**clec-146 – C-type lectin domain-containing protein in Caenorhabditis elegans**

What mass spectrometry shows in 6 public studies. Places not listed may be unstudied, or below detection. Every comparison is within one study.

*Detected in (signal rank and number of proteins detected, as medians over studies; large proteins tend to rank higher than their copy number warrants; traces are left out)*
  adult worm; rank 390 of 1900 (1 study)
  whole body; rank 3100 of 5100 (3 studies, 1200 to 3300)

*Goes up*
  adult day 10 vs adult day 1 [single whole adult Caenorhabditis elegans worms]: quantified only in Day 10 (n=10)
  adult day 5 vs adult day 1 [single whole adult Caenorhabditis elegans worms]: quantified only in Day 5 (n=11)
  adult day 10 vs adult day 5 [single whole adult Caenorhabditis elegans worms]: 3.3-fold (n=10)
  mobility class C vs mobility class A [single whole aged Caenorhabditis elegans worms]: 3-fold (n=10)
  mobility class C vs mobility class B [single whole aged Caenorhabditis elegans worms]: 2.4-fold (n=10)
  UV-B (60 mJ/cm2, 6 h) vs mock treatment [whole L1 larvae of Caenorhabditis elegans (wild type N2)]: 1.5-fold (n=5)
  UV-B (60 mJ/cm2, 6 h) vs mock treatment [whole L1 larvae of Caenorhabditis elegans lin-52(n771) mutants]: 1.9-fold (n=5)
  day 6 vs day 0, wild type [insoluble protein aggregates from Caenorhabditis elegans]: quantified only in wt D6 (n=3)
  day 15 vs day 1 of adulthood, wild type [whole adult C. elegans worms]: 2.1-fold (n=4)
  adult day 12 vs adult day 2, both control RNAi [whole adult Caenorhabditis elegans worms fed E. coli HT115]: 8-fold (n=5)